Title: Chlorocebus sabaeus Proteasome subunit beta (PSMB7)

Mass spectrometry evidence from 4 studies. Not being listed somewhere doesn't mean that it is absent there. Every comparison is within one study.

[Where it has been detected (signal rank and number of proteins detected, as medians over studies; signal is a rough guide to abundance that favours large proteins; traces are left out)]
Vero E6 cells	#1000 of 5100 (2 studies, 930 to 1100)
Vero E6 cells (Chlorocebus sabaeus with Severe acute respiratory syndrome coronavirus 2)	#1100 of 4400 (3 studies, 840 to 2700)
COS-7 cells	#1900 of 7900 (1 study)